Zea mays IRL, Isoflavone reductase homolog IRL [P52580]

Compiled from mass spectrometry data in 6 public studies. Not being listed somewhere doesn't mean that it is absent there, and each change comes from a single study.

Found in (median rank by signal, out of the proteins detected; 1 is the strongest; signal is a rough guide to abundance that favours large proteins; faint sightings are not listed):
leaf | #210 of 1200 (1 study)
root | #450 of 2200 (3 studies, 140 to 1500)

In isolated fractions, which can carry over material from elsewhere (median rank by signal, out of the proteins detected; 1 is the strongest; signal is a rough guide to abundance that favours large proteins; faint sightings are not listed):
root apoplast, apoplastic fluid | #330 of 1200 (1 study)

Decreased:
leaves of popcorn maize seedlings of the osmotic-tolerant inbred line 1824-2 | PEG osmotic stress vs control in tolerant line | quantified only in Tolerant control (n=3)
leaves of popcorn maize seedlings of the osmotic-sensitive inbred line 1877-3 | PEG osmotic stress vs control in sensitive line | quantified only in Sensitive control (n=3)
roots of popcorn maize seedlings of the osmotic-sensitive inbred line 1877-3 | PEG osmotic stress vs control in sensitive line | 3.3× (n=3)

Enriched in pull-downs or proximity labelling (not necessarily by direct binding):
anti-GFP pull-downs from chloroplasts isolated from maize anthers | GFP-ZmENR1 pull-down vs wild-type control pull-down | quantified only in GFP-ZmENR1 (n=3)